Title: ADSL (Adenylosuccinate lyase), Felis catus

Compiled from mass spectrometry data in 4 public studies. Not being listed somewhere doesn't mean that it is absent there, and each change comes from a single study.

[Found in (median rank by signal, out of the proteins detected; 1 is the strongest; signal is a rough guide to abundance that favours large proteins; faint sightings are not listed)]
  oocytes | #240 of 3200 (1 study)
  skeletal muscle | #460 of 2100 (1 study)
  blood serum | #730 of 1600 (1 study)
  renal medulla | #1100 of 2400 (1 study)